== Aspn Asporin, Rattus norvegicus ==

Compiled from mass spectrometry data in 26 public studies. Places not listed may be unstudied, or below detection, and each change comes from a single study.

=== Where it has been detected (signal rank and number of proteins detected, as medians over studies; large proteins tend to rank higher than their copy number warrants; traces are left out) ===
- biotube graft | no. 78 of 1600 (1 study)
- colon | no. 140 of 1800 (1 study)
- periodontal ligament | no. 47 of 190 (1 study)
- skin | no. 210 of 780 (1 study)
- tibialis anterior muscle | no. 250 of 640 (1 study)
- skeletal muscle | no. 600 of 3400 (1 study)
- submandibular gland | no. 890 of 4700 (1 study)
- plantaris muscle | no. 610 of 1100 (1 study)
- heart left ventricle | no. 1100 of 3300 (3 studies, 840 to 1700)
- ovary | no. 1000 of 2400 (1 study)
- heart | no. 1200 of 3300 (6 studies, 750 to 1400)
- lung | no. 2400 of 7600 (2 studies, 2000 to 2700)
- bone marrow mesenchymal stromal cells | no. 2900 of 7300 (1 study)
- cardiomyocyte-neuron co-culture | no. 1700 of 2500 (1 study)
- liver | no. 2300 of 3900 (2 studies, 2300 to 2400)
- glomerulus | no. 3700 of 6200 (1 study)
- kidney | no. 4000 of 6500 (2 studies, 3600 to 4400)

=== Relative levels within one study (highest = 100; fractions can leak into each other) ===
- skeletal muscle 100, lung 18, kidney 8, testis 6

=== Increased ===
- heart tissue of rats; 15 days vs day of myocardial infarction, untreated: quantified only in MI day 15 (n=3)

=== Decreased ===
- colon tissue of rats; TNBS-induced ulcerative colitis vs untreated control: 2.5× (n=3)

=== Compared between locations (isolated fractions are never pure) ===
- Rattus norvegicus; lung vs kidney: 2.1× higher (n=4)
- Rattus norvegicus; leg muscle vs kidney: 14× higher (n=4)